## Cytochrome b-c1 complex subunit 7 (CHLRE_06g262700v5) in Chlamydomonas reinhardtii

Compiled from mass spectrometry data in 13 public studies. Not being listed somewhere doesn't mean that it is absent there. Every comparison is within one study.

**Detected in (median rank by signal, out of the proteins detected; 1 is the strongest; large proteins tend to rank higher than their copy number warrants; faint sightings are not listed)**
- cultured cells  #490 of 2600 (11 studies, middle half 360 to 740)

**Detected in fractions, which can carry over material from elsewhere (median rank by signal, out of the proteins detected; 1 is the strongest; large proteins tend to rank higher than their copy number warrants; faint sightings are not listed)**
- cultured cells, thylakoids  #380 of 2200 (1 study)
- cultured cells, membranes  #470 of 1800 (1 study)